**Nkx1-2 (NK1 transcription factor-related protein 2) in Mus musculus**

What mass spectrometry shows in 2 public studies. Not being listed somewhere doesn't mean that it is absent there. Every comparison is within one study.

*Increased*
96 h vs 0 h — mouse embryonic stem cell-derived gastruloids — quantified only in 96 h (n=3)

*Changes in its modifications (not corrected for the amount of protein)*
S135 phosphorylation (P42580): 24 h of epiblast-like cell induction vs untreated — mouse embryonic stem cells (E14TG2a) differentiated towards epiblast-like cells — 15x lower (n=4)
S138 and/or S141 phosphorylation (P42580): 24 h of epiblast-like cell induction vs untreated — mouse embryonic stem cells (E14TG2a) differentiated towards epiblast-like cells — 21x lower (n=4)